Title: LOC100136447 – C type lectin receptor B, Salmo salar

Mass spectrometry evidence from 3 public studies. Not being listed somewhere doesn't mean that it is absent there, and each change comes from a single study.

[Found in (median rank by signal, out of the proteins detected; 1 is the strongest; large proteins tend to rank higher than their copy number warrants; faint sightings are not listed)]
blood serum	no. 78 of 440 (1 study)
blood plasma	no. 80 of 370 (1 study)
medulla oblongata	no. 1300 of 9100 (1 study)
pituitary gland	no. 1500 of 9400 (1 study)
cerebellum	no. 2400 of 9300 (1 study)
telencephalon	no. 2500 of 9700 (1 study)
optic tectum	no. 3000 of 9400 (1 study)